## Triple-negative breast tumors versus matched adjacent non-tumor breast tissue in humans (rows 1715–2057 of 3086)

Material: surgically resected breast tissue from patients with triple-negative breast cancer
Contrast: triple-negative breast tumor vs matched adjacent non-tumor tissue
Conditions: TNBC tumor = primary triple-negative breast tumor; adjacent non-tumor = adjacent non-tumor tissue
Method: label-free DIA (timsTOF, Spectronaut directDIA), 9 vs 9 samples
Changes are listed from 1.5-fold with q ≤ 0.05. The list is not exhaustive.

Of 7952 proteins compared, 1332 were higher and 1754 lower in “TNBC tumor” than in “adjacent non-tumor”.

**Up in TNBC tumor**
Symbol	Name	Factor	Replicates agreeing	q
HLA-DMB	HLA class II histocompatibility antigen, DM beta chain	1.7x	7/8	0.006
TPT1	Translationally-controlled tumor protein	1.7x	9/9	0.0002
HDGFL2	Hepatoma-derived growth factor-related protein 2	1.7x	8/9	0.002
AKR1A1	Aldo-keto reductase family 1 member A1	1.7x	8/9	0.01
PPP2R5E	Serine/threonine-protein phosphatase 2A 56 kDa regulatory subunit epsilon isoform	1.7x	9/9	0.0004
SHFL	Shiftless antiviral inhibitor of ribosomal frameshifting protein	1.7x	9/9	0.0006
KLC2	Kinesin light chain 2	1.7x	9/9	0.0005
CNBP	CCHC-type zinc finger nucleic acid binding protein	1.7x	9/9	0.003
SMG5	Nonsense-mediated mRNA decay factor SMG5	1.7x	9/9	0.001
EIF4G3	Eukaryotic translation initiation factor 4 gamma 3	1.7x	8/9	0.003
IRAK4	Interleukin-1 receptor-associated kinase 4	1.7x	7/8	0.008
AAK1	non-specific serine/threonine protein kinase	1.7x	9/9	0.002
SFPQ	Splicing factor, proline- and glutamine-rich	1.7x	9/9	0.0004
INPP4B	Inositol polyphosphate 4-phosphatase type II	1.7x	7/8	0.02
BOLA2	BolA-like protein 2	1.7x	9/9	0.0002
HERC1	Probable E3 ubiquitin-protein ligase HERC1	1.7x	6/8	0.04
PCMTD1	Protein-L-isoaspartate O-methyltransferase domain-containing protein 1	1.7x	9/9	0.004
MAPKAPK3	MAP kinase-activated protein kinase 3	1.7x	7/8	0.007
FNDC1	Fibronectin type III domain-containing protein 1	1.7x	6/7	0.03
SUMO1	Small ubiquitin-related modifier 1	1.7x	9/9	0.001
DDX27	Probable ATP-dependent RNA helicase DDX27	1.7x	8/9	0.003
ACTR3	Actin-related protein 3	1.7x	9/9	0.0003
DPP3	Dipeptidyl peptidase 3	1.7x	9/9	0.0004
HSP90AA1	Heat shock protein HSP 90-alpha	1.7x	9/9	0.0001
UBE4B	Ubiquitin conjugation factor E4 B	1.7x	9/9	0.001
CKAP4	Cytoskeleton-associated protein 4	1.7x	8/9	0.002
CCDC80	Coiled-coil domain-containing protein 80	1.7x	9/9	0.0005
USO1	General vesicular transport factor p115	1.7x	9/9	0.0001
PTPN1	Tyrosine-protein phosphatase non-receptor type 1	1.7x	9/9	0.0002
PHF14	PHD finger protein 14	1.7x	7/7	0.002
IFI35	Interferon-induced 35 kDa protein	1.7x	8/9	0.001
CGN	Cingulin	1.7x	8/9	0.004
DECR2	Peroxisomal 2,4-dienoyl-CoA reductase [(3E)-enoyl-CoA-producing]	1.7x	7/9	0.04
PPIF	Peptidyl-prolyl cis-trans isomerase F, mitochondrial	1.7x	8/9	0.02
MACO1	Macoilin	1.7x	7/7	0.005
SND1	Staphylococcal nuclease domain-containing protein 1	1.7x	9/9	0.001
ITGB2	Integrin beta-2	1.7x	8/9	0.008
TMEM263	Transmembrane protein 263	1.7x	6/8	0.02
GOLGA2	Golgin subfamily A member 2	1.7x	9/9	0.0005
GLTP	Glycolipid transfer protein	1.7x	9/9	0.0005
ARPC3	Actin-related protein 2/3 complex subunit 3	1.7x	9/9	0.0009
CYB5R1	NADH-cytochrome b5 reductase 1	1.7x	9/9	0.0006
FHIP2B	FHF complex subunit HOOK-interacting protein 2B	1.7x	7/7	0.01
SLC30A7	Zinc transporter 7	1.7x	7/7	0.003
GIPC1	PDZ domain-containing protein GIPC1	1.7x	9/9	0.002
ELMOD2	ELMO domain-containing protein 2	1.7x	9/9	0.0005
AUP1	Lipid droplet-regulating VLDL assembly factor AUP1	1.7x	8/9	0.003
ACIN1	Apoptotic chromatin condensation inducer 1	1.7x	9/9	0.0003
Q59E97	Galectin	1.7x	9/9	0.004
OSTC	Oligosaccharyltransferase complex subunit OSTC	1.7x	9/9	0.004
LSM12	Protein LSM12	1.7x	9/9	0.0002
RAB3GAP1	Rab3 GTPase-activating protein catalytic subunit	1.7x	9/9	0.002
HEMK2	Methyltransferase HEMK2	1.7x	9/9	0.004
CPSF2	Cleavage and polyadenylation specificity factor subunit 2	1.7x	9/9	0.0003
GASK1B	Golgi-associated kinase 1B	1.7x	8/9	0.009
FXR1	RNA-binding protein FXR1	1.7x	9/9	0.001
UTP3	Something about silencing protein 10	1.7x	5/5	0.04
NUDT16L1	Tudor-interacting repair regulator protein	1.7x	9/9	0.002
PIP4K2C	Phosphatidylinositol 5-phosphate 4-kinase type-2 gamma	1.7x	9/9	0.0007
SNRPF	Small nuclear ribonucleoprotein F	1.7x	8/9	0.009
TRIM25	E3 ubiquitin/ISG15 ligase TRIM25	1.7x	8/9	0.002
PARP9	Protein mono-ADP-ribosyltransferase PARP9	1.7x	8/9	0.005
RPRD1A	Regulation of nuclear pre-mRNA domain-containing protein 1A	1.7x	8/9	0.007
DHRSX	Polyprenol dehydrogenase	1.7x	5/6	0.05
DDX3X	RNA helicase	1.7x	9/9	0.0003
MRPL17	Large ribosomal subunit protein bL17m	1.7x	8/8	0.004
SSRP1	FACT complex subunit SSRP1	1.7x	9/9	0.0004
PRAG1	Inactive tyrosine-protein kinase PRAG1	1.7x	6/7	0.04
EIF2S2	Eukaryotic translation initiation factor 2 subunit 2	1.7x	9/9	0.002
NUP85	Nuclear pore complex protein Nup85	1.7x	8/9	0.003
RPS2	Small ribosomal subunit protein uS5	1.7x	8/9	0.002
LCMT1	Leucine carboxyl methyltransferase 1	1.7x	9/9	0.0002
RPL10A	Large ribosomal subunit protein uL1	1.7x	9/9	0.0007
RTF1	RNA polymerase-associated protein RTF1 homolog	1.7x	9/9	0.003
CASP6	Caspase-6	1.7x	9/9	0.0008
CALD1	Caldesmon	1.7x	8/9	0.005
MRPL4	Large ribosomal subunit protein uL4m	1.7x	9/9	0.0006
SAMD4B	Protein Smaug homolog 2	1.7x	8/8	0.008
KIF3A	Kinesin-like protein KIF3A	1.7x	8/8	0.003
NOP58	Nucleolar protein 58	1.7x	8/9	0.007
TRIP11	Thyroid receptor-interacting protein 11	1.7x	9/9	0.001
SLC67A1	Solute carrier family 67 member A1	1.7x	9/9	0.001
UBE2M	NEDD8-conjugating enzyme Ubc12	1.7x	9/9	0.0004
RPS11	Small ribosomal subunit protein uS17	1.7x	8/9	0.001
LASP1	LIM and SH3 domain protein 1	1.7x	7/9	0.02
SCYL2	SCY1-like protein 2	1.7x	9/9	0.0005
TSEN34	tRNA-splicing endonuclease subunit Sen34	1.7x	7/7	0.01
TOM1L1	TOM1-like protein 1	1.7x	9/9	0.004
FAM83H	Family with sequence similarity 83 member H	1.7x	6/7	0.03
RCC2	Protein RCC2	1.7x	8/9	0.003
TRIM16	Tripartite motif-containing protein 16	1.7x	7/9	0.02
COG7	Conserved oligomeric Golgi complex subunit 7	1.7x	8/8	0.0003
B2R5H0	Protein S100	1.7x	8/9	0.005
ND1	NADH-ubiquinone oxidoreductase chain 1	1.7x	6/8	0.04
SAP18	Histone deacetylase complex subunit SAP18	1.7x	9/9	0.002
NSDHL	Sterol-4-alpha-carboxylate 3-dehydrogenase, decarboxylating	1.7x	8/9	0.009
ITGAX	Integrin alpha-X	1.7x	8/8	0.001
MICOS13	MICOS complex subunit MIC13	1.7x	7/9	0.02
UBA6	Ubiquitin-like modifier-activating enzyme 6	1.7x	9/9	0.0007
BCAS3	BCAS3 microtubule associated cell migration factor	1.7x	9/9	0.001
RAI14	Ankycorbin	1.7x	9/9	0.001
SRSF6	Serine/arginine-rich splicing factor 6	1.7x	9/9	0.002
RPRD2	Regulation of nuclear pre-mRNA domain-containing protein 2	1.7x	7/8	0.008
MRPL48	Large ribosomal subunit protein mL48	1.7x	7/9	0.02
TIA1	Cytotoxic granule associated RNA binding protein TIA1	1.7x	9/9	0.0006
EEF1G	Elongation factor 1-gamma	1.7x	9/9	0.0005
DKC1	H/ACA ribonucleoprotein complex subunit DKC1	1.7x	7/9	0.02
RGS3	Regulator of G-protein signaling 3	1.7x	7/8	0.003
CBX3	Chromobox protein homolog 3	1.7x	8/9	0.001
FKBP5	Peptidyl-prolyl cis-trans isomerase FKBP5	1.7x	8/9	0.02
SLC35B1	Solute carrier family 35 member B1	1.7x	5/6	0.01
NAA20	N-alpha-acetyltransferase 20	1.7x	6/6	0.02
DHX9	ATP-dependent RNA helicase A	1.7x	9/9	0.0009
HEATR1	HEAT repeat-containing protein 1	1.7x	8/8	0.002
UEVLD	Ubiquitin-conjugating enzyme E2 variant 3	1.7x	8/9	0.009
CPSF7	Cleavage and polyadenylation specificity factor subunit 7	1.7x	9/9	0.001
INTS8	Integrator complex subunit 8	1.7x	6/7	0.03
MYO1G	Unconventional myosin-Ig	1.7x	6/8	0.04
PUF60	Poly(U)-binding-splicing factor PUF60	1.7x	9/9	0.0004
PAM16	Coronin	1.7x	9/9	0.0007
TP53RK	EKC/KEOPS complex subunit TP53RK	1.7x	9/9	0.002
RPS19	Small ribosomal subunit protein eS19	1.7x	9/9	0.0005
SEC23A	Protein transport protein Sec23A	1.7x	9/9	0.0006
P4HB	Protein disulfide-isomerase	1.7x	9/9	0.001
MRPS34	Small ribosomal subunit protein mS34	1.7x	9/9	0.002
KHSRP	Far upstream element-binding protein 2	1.7x	9/9	0.0005
NUCB2	Nucleobindin-2	1.7x	8/9	0.009
FAF2	FAS-associated factor 2	1.7x	9/9	0.0003
AAR2	Protein AAR2 homolog	1.7x	9/9	0.0009
ECI1	Enoyl-CoA delta isomerase 1, mitochondrial	1.7x	7/9	0.01
RPS4X	Small ribosomal subunit protein eS4, X isoform	1.7x	9/9	0.0004
UQCR10	Cytochrome b-c1 complex subunit 9	1.7x	9/9	0.0003
EED	Polycomb protein EED	1.7x	5/5	0.04
NCOA5	Nuclear receptor coactivator 5	1.7x	9/9	0.001
DDX17	Probable ATP-dependent RNA helicase DDX17	1.7x	9/9	0.002
UBE2A	Ubiquitin-conjugating enzyme E2 A	1.7x	7/7	0.009
IARS2	Isoleucine--tRNA ligase, mitochondrial	1.7x	9/9	0.001
TNFAIP8	Tumor necrosis factor alpha-induced protein 8	1.7x	8/9	0.02
MMS19	MMS19 nucleotide excision repair protein homolog	1.7x	9/9	0.0008
CYRIB	CYFIP-related Rac1 interactor B	1.7x	9/9	0.0007
NFYB	Nuclear transcription factor Y subunit beta	1.7x	9/9	0.003
MAPK14	Mitogen-activated protein kinase 14	1.7x	9/9	0.002
IPO5	Importin-5	1.7x	9/9	6e-05
PES1	Pescadillo homolog	1.7x	9/9	0.0009
BLMH	Bleomycin hydrolase	1.6x	7/9	0.01
AHCTF1	Protein ELYS	1.6x	8/8	0.005
PSME2	Proteasome activator complex subunit 2	1.6x	9/9	0.0003
PLGRKT	Plasminogen receptor (KT)	1.6x	8/9	0.008
FAM98A	Protein FAM98A	1.6x	8/9	0.001
SRP72	Signal recognition particle subunit SRP72	1.6x	9/9	0.0009
UBFD1	Ubiquitin domain-containing protein UBFD1	1.6x	9/9	0.0007
SURF4	Surfeit locus protein 4	1.6x	9/9	0.0004
Q5U0L9	Homer protein homolog 3	1.6x	8/9	0.002
MRPS31	Small ribosomal subunit protein mS31	1.6x	8/9	0.02
UBE2R2	Ubiquitin-conjugating enzyme E2 R2	1.6x	9/9	0.003
ND5	NADH-ubiquinone oxidoreductase chain 5	1.6x	8/9	0.01
SNRNP70	U1 small nuclear ribonucleoprotein 70 kDa	1.6x	9/9	0.002
AFTPH	Aftiphilin	1.6x	6/6	0.02
COX7C	Cytochrome c oxidase subunit 7C, mitochondrial	1.6x	8/9	0.01
COL3A1	Collagen alpha-1(III) chain	1.6x	8/9	0.004
PHKB	Phosphorylase b kinase regulatory subunit beta	1.6x	8/9	0.01
ARSB	Arylsulfatase B	1.6x	9/9	0.001
DHX16	Pre-mRNA-splicing factor ATP-dependent RNA helicase DHX16	1.6x	9/9	0.001
HTATIP2	Protein HTATIP2	1.6x	8/9	0.009
TBC1D1	TBC1 domain family member 1	1.6x	9/9	0.006
THOC3	THO complex subunit 3	1.6x	9/9	0.002
PABPC4	Polyadenylate-binding protein 4	1.6x	9/9	0.002
SRRM2	Serine/arginine repetitive matrix protein 2	1.6x	9/9	0.007
NDUFAF7	Protein arginine methyltransferase NDUFAF7, mitochondrial	1.6x	6/7	0.02
QARS1	Glutamine--tRNA ligase	1.6x	9/9	0.0004
PRPF6	Pre-mRNA-processing factor 6	1.6x	8/8	0.002
SRRT	Serrate RNA effector molecule homolog	1.6x	9/9	0.0002

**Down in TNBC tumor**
Gene or accession	Protein	Factor	Replicates agreeing	q
PTPRS	Receptor-type tyrosine-protein phosphatase S	3.4x	9/9	2e-05
A0A5C2G8S0	IGH + IGL c220_heavy_IGHV1-69_IGHD5-18_IGHJ4	3.4x	5/5	0.0007
B2R8I2	Histidine-rich glycoprotein	3.4x	9/9	2e-05
A0A5C2G7Y5	IGL c130_light_IGKV1D-33_IGKJ2	3.3x	8/9	0.0006
SPTAN1	Spectrin alpha chain, non-erythrocytic 1	3.3x	9/9	5e-06
NGFR	Tumor necrosis factor receptor superfamily member 16	3.3x	7/7	0.001
RRAS2	Ras-related protein R-Ras2	3.3x	9/9	6e-05
A0A5C2GKI1	IG c443_heavy_IGHV4-39_IGHD3-3_IGHJ3	3.3x	8/8	0.002
TUBA8	Tubulin alpha chain	3.3x	7/7	0.005
LAMA5	Laminin subunit alpha-5	3.3x	9/9	0.0001
A0A2R8Y7X9	Globin domain-containing protein	3.3x	9/9	0.0001
A0A5C2FVF7	IGL c772_light_IGKV3-15_IGKJ1	3.3x	5/5	0.003
INTS15	Integrator complex subunit 15	3.3x	5/6	0.009
PALS2	Protein PALS2	3.3x	9/9	2e-05
CFD	Complement factor D	3.3x	9/9	5e-05
KANK1	KN motif and ankyrin repeat domains 1	3.3x	8/9	0.0005
A0A5C2GH86	IG c876_heavy_IGHV3-49_IGHD2-15_IGHJ4	3.3x	3/3	0.008
A0A5C2GVC8	IG c1421_heavy_IGHV3-30_IGHD1-26_IGHJ4	3.3x	9/9	0.0002
Q5EBM2	Ig-like domain-containing protein	3.3x	9/9	3e-05
CLEC14A	C-type lectin domain family 14 member A	3.3x	9/9	6e-05
A0A5C2GN03	IG c825_heavy_IGHV3-48_IGHD3-9_IGHJ6	3.3x	9/9	3e-05
ABCA6	ATP-binding cassette sub-family A member 6	3.3x	8/8	0.0001
MYO1C	Unconventional myosin-Ic	3.3x	9/9	2e-06
CFI	Complement factor I	3.3x	9/9	2e-05
A0A7S5C385	IGH c3398_heavy_IGHV3-13_IGHD5-18_IGHJ4	3.3x	9/9	3e-05
ADAMTSL4	ADAMTS-like protein 4	3.3x	9/9	8e-05
NBEA	Neurobeachin	3.3x	7/7	0.0002
COQ8A	Atypical kinase COQ8A, mitochondrial	3.3x	9/9	0.0001
PDE3B	cGMP-inhibited 3',5'-cyclic phosphodiesterase 3B	3.3x	6/6	0.007
C4BPA	C4b-binding protein alpha chain	3.3x	9/9	4e-05
A0A7S5C2K5	IGH c2469_heavy_IGHV3-7_IGHD5-12_IGHJ5	3.3x	4/4	0.007
TYW1	S-adenosyl-L-methionine-dependent tRNA 4-demethylwyosine synthase TYW1	3.3x	6/7	0.005
PZP	Pregnancy zone protein	3.2x	8/8	0.0002
THBD	Thrombomodulin	3.2x	7/7	0.003
COL6A2	Collagen alpha-2(VI) chain	3.2x	9/9	5e-05
A0A5C2GLP5	IG c256_heavy_IGHV1-24_IGHD2-8_IGHJ3	3.2x	6/6	0.004
A0A5C2GG57	IG c722_heavy_IGHV3-21_IGHD5-24_IGHJ6	3.2x	8/9	0.006
PRDX2	Peroxiredoxin-2	3.2x	9/9	7e-05
TCN1	Transcobalamin-1	3.2x	6/6	0.004
A0A5C2G8Z6	IGL c4177_light_IGKV1D-13_IGKJ4	3.2x	9/9	8e-05
MKLN1	Muskelin	3.2x	5/5	0.002
MTARC1	Mitochondrial amidoxime-reducing component 1	3.2x	8/9	0.0003
NT5E	5'-nucleotidase	3.2x	9/9	1e-05
KLKB1	Plasma kallikrein	3.2x	9/9	0.0001
A0A5C2GDN3	IG c481_heavy_IGHV3-11_IGHD3-22_IGHJ4	3.2x	4/4	0.004
BACH1	Transcription regulator protein BACH1	3.2x	9/9	0.0003
BST1	ADP-ribosyl cyclase/cyclic ADP-ribose hydrolase 2	3.2x	9/9	2e-05
ELN	Elastin	3.2x	7/9	0.02
A0A7S5C2N1	IGH c2932_heavy_IGHV4-34_IGHD5-24_IGHJ2	3.2x	7/7	0.001
OLFM1	Noelin	3.2x	5/5	0.002
APCS	Serum amyloid P-component	3.2x	9/9	0.001
A0A125U0V4	GCT-A2 heavy chain variable region	3.2x	9/9	7e-05
PRG4	Proteoglycan 4	3.2x	9/9	0.0002
OSBPL7	Oxysterol-binding protein-related protein 7	3.2x	5/5	0.007
A0A5C2GE94	IG c1052_heavy_IGHV3-23_IGHD6-13_IGHJ4	3.2x	7/9	0.002
A0A7S5BZJ5	IGH c364_heavy_IGHV3-15_IGHD6-19_IGHJ4	3.2x	9/9	6e-05
A0A5C2GBI3	IGH + IGL c392_heavy_IGHV1-18_IGHD3-9_IGHJ6	3.2x	7/7	7e-06
PLA2G4A	Cytosolic phospholipase A2	3.2x	9/9	8e-05
MASP1	Mannan-binding lectin serine protease 1	3.2x	8/8	0.0003
MAP6	Microtubule-associated protein 6	3.2x	3/3	0.03
IL6ST	Interleukin-6 receptor subunit beta	3.2x	9/9	1e-05
ALDH1L1	Cytosolic 10-formyltetrahydrofolate dehydrogenase	3.2x	9/9	6e-05
CD302	CD302 antigen	3.2x	9/9	0.003
MPO	Myeloperoxidase	3.2x	8/9	0.003
A0A5C2GE84	IG c90_heavy_IGHV3-30_IGHD5-18_IGHJ5	3.2x	9/9	6e-06
FMO1	Flavin-containing monooxygenase 1	3.2x	8/8	6e-06
A0A5C2G8T5	IGL c225_light_IGKV3-15_IGKJ4	3.2x	9/9	8e-05
AGT	Angiotensinogen	3.2x	9/9	2e-05
CDH2	Cadherin-2	3.2x	6/6	0.002
A0A7S5EVR0	IGH c3841_heavy_IGHV1-24_IGHD1-26_IGHJ4	3.2x	7/7	0.005
PCOLCE2	Procollagen C-endopeptidase enhancer 2	3.2x	8/8	0.0009
A0A5C2GER6	IGH c531_heavy__IGHV3-33_IGHD3-10_IGHJ4	3.2x	4/4	0.002
ALDH2	Aldehyde dehydrogenase, mitochondrial	3.1x	9/9	7e-05
CKB	Creatine kinase B-type	3.1x	9/9	0.001
A0A1U9WZ84	Insulin-like growth factor 1	3.1x	5/5	0.004
A0A068LN03	Ig heavy chain variable region	3.1x	9/9	4e-05
GSTT1	Glutathione S-transferase theta-1	3.1x	6/6	0.0002
CDH6	Cadherin-6	3.1x	9/9	6e-05
EEPD1	Endonuclease/exonuclease/phosphatase family domain-containing protein 1	3.1x	9/9	7e-05
A0A7S5EYK0	IGH c4004_heavy_IGHV3-72_IGHD5-5_IGHJ4	3.1x	9/9	0.0002
PROC	Vitamin K-dependent protein C	3.1x	9/9	0.0004
PTN	Pleiotrophin	3.1x	6/6	0.003
LRRN4CL	LRRN4 C-terminal-like protein	3.1x	4/4	0.02
A0A7S5C1Y1	IGH c2377_heavy_IGHV3-74_IGHD3-9_IGHJ3	3.1x	9/9	2e-05
CD19	CD19	3.1x	9/9	3e-05
A0A5C2GRR9	IG c1220_heavy_IGHV4-4_IGHD6-19_IGHJ4	3.1x	9/9	4e-05
A0A5C2GAW3	IGH c453_heavy__IGHV3-11_IGHD4-17_IGHJ3	3.1x	9/9	3e-05
A0A5C2G929	IGL c4207_light_IGKV1-5_IGKJ3	3.1x	9/9	0.0001
A0A5C2G599	IGH c281_heavy__IGHV5-51_IGHD3-22_IGHJ4	3.1x	9/9	4e-05
ACADS	Short-chain specific acyl-CoA dehydrogenase, mitochondrial	3.1x	9/9	6e-05
A0A5C2GMY4	IG c604_light_IGKV2D-30_IGKJ1	3.1x	4/5	0.03
A0A5C2GX58	IG c1533_light_IGKV2-30_IGKJ1	3.1x	8/8	5e-05
GNL2	Nucleolar GTP-binding protein 2	3.1x	7/8	0.004
SH3BGRL2	SH3 domain-binding glutamic acid-rich-like protein 2	3.1x	9/9	2e-05
ANK2	Ankyrin 2	3.1x	9/9	0.0002
FCN2	Ficolin-2	3.1x	7/7	0.0002
F12	Coagulation factor XII	3.1x	9/9	4e-05
PLVAP	Plasmalemma vesicle-associated protein	3.1x	9/9	0.0001
PCYOX1	Prenylcysteine oxidase 1	3.1x	9/9	4e-06
A0A5C2G700	IGL c3477_light_IGLV2-14_IGLJ2	3.1x	9/9	5e-05
PDGFRA	Platelet-derived growth factor receptor alpha	3.1x	5/5	0.002
EPHX1	Epoxide hydrolase 1	3.1x	8/9	0.0001
A0A5C2FTG3	IGL c248_light_IGKV1D-33_IGKJ3	3.1x	9/9	0.0001
MGST1	Microsomal glutathione S-transferase 1	3.1x	9/9	2e-05
SERPINA3	Alpha-1-antichymotrypsin	3.1x	9/9	2e-05
ADGRL4	Adhesion G protein-coupled receptor L4	3.1x	7/8	0.001
STMN3	Stathmin-3	3.1x	2/2	0.05
SERPINF2	Alpha-2-antiplasmin	3.1x	9/9	4e-05
S1PR2	Sphingosine 1-phosphate receptor 2	3.1x	9/9	0.0009
A0A5C2GMH4	IG c652_heavy_IGHV4-34_IGHD1-26_IGHJ6	3.1x	9/9	2e-05
SLC2A1	Solute carrier family 2, facilitated glucose transporter member 1	3.1x	7/9	0.02
MYO9A	Unconventional myosin-IXa	3.1x	8/8	0.0007
A0A1W6IYJ4	N90-VRC38.03 light chain variable region	3.1x	3/3	0.01
PTPRG	Receptor-type tyrosine-protein phosphatase gamma	3.1x	9/9	3e-06
A0A5C2G8P7	IGH + IGL c174_heavy_IGHV3-15_IGHD3-10_IGHJ4	3.1x	8/8	9e-05
IGFALS	Insulin-like growth factor-binding protein complex acid labile subunit	3.1x	9/9	9e-05
PDE5A	cGMP-specific 3',5'-cyclic phosphodiesterase	3x	9/9	3e-05
MELTF	Melanotransferrin	3x	9/9	0.0002
A0A5C2GHT7	IG c1037_heavy_IGHV3-53_IGHD5-24_IGHJ4	3x	9/9	0.0001
OAF	Out at first protein homolog	3x	9/9	4e-05
STXBP1	Syntaxin-binding protein 1	3x	9/9	8e-05
SNTA1	Alpha-1-syntrophin	3x	9/9	5e-05
A0A5C2FTR7	IGL c229_light_IGKV1-12_IGKJ3	3x	7/7	0.005
HBB	Hemoglobin subunit beta	3x	9/9	9e-06
A0A7S5C4D3	IGH c3831_heavy_IGHV3-74_IGHD3-10_IGHJ6	3x	9/9	3e-05
FGFR1	Fibroblast growth factor receptor 1	3x	9/9	0.0002
ROR1	Inactive tyrosine-protein kinase transmembrane receptor ROR1	3x	4/4	0.01
NCAM1	Neural cell adhesion molecule 1	3x	9/9	0.0003
A0A5C2GV93	IG c1485_light_IGLV3-25_IGLJ2	3x	6/6	0.002
A0A5C2GLH1	IG c951_heavy_IGHV4-39_IGHD2-21_IGHJ4	3x	7/7	2e-05
A0A5C2G7U8	IGL c548_light_IGKV4-1_IGKJ4	3x	7/8	0.004
HBD	Hemoglobin subunit delta	3x	9/9	0.0001
RECK	Reversion-inducing cysteine-rich protein with Kazal motifs	3x	9/9	2e-05
A0A5C2G688	IGH c102_heavy__IGHV3-49_IGHD6-19_IGHJ6	3x	6/7	0.002
PRELP	Prolargin	3x	9/9	0.0002
CD81	CD81 antigen	3x	9/9	2e-05
PCK1	Phosphoenolpyruvate carboxykinase, cytosolic [GTP]	3x	4/4	0.03
PLSCR3	Phospholipid scramblase 3	3x	9/9	0.0002
SCRN2	Secernin-2	3x	9/9	2e-05
PLAC9	Placenta-specific protein 9	3x	8/8	9e-05
ADD3	Gamma-adducin	3x	9/9	3e-05
PLG	Plasminogen	3x	9/9	0.0001
SLC1A2	Excitatory amino acid transporter 2	3x	3/3	0.03
A0A5C2FWI2	IGL c1299_light_IGKV3-15_IGKJ1	3x	9/9	0.0004
A0A5C2GAN6	IGH + IGL c142_heavy_IGHV3-48_IGHD4-11_IGHJ6	3x	9/9	4e-05
TFF1	Trefoil factor 1	3x	3/3	0.05
A0A7S5C3H2	IGH c3518_heavy_IGHV3-21_IGHD5-12_IGHJ4	3x	9/9	7e-05
A0A5C2FTA2	IGL c178_light_IGLV6-57_IGLJ7	3x	8/9	0.003
COL6A1	Collagen alpha-1(VI) chain	3x	9/9	4e-05
A0A5C2GB68	IGH + IGL c431_heavy_IGHV1-69_IGHD6-19_IGHJ3	3x	5/5	0.002
B2RCC7	cDNA, FLJ95989, highly similar to Homo sapiens six transmembrane epithelial antigen of the prostate 2 (STEAP2), mRNA	3x	5/6	0.009
PDE1C	Dual specificity calcium/calmodulin-dependent 3',5'-cyclic nucleotide phosphodiesterase 1C	3x	5/5	0.02
C5	Complement C5	3x	9/9	5e-05
IgH	Ig heavy chain variable region	2.9x	7/8	0.002
B4E1B2	Serotransferrin	2.9x	8/9	0.002
F2	Prothrombin	2.9x	9/9	2e-05
B3KUB6	cDNA FLJ39529 fis, clone PUAEN2004067, highly similar to Band 4.1-like protein 1	2.9x	6/7	0.02
CES2	Cocaine esterase	2.9x	8/8	0.0001
Q53FI7	Four and a half LIM domains protein 1	2.9x	8/9	0.0007
A0A7S5EX22	IGH c1769_heavy_IGHV3-48_IGHD3-10_IGHJ6	2.9x	8/8	0.0002
VNN1	Pantetheinase	2.9x	5/5	0.003
FBLN5	Fibulin-5	2.9x	8/9	0.001
A0A5C2FZ59	IGL c2202_light_IGKV3-15_IGKJ2	2.9x	9/9	4e-05
MME	Neprilysin	2.9x	9/9	0.0003
CAPN5	Calpain-5	2.9x	9/9	7e-05
A0A7S5EUL5	IGH c1065_heavy_IGHV5-51_IGHD3-9_IGHJ1	2.9x	7/7	0.003
CPS1	Carbamoyl-phosphate synthase [ammonia], mitochondrial	2.9x	7/9	0.03
A0A5C2GDP4	IG c898_heavy_IGHV3-11_IGHD6-25_IGHJ4	2.9x	9/9	0.0004
RNASE3	Eosinophil cationic protein	2.9x	8/8	0.003
CAPN6	Calpain-6	2.9x	3/3	0.009
A0A5C2GG81	IG c542_heavy_IGHV3-53_IGHD3-10_IGHJ6	2.9x	9/9	5e-06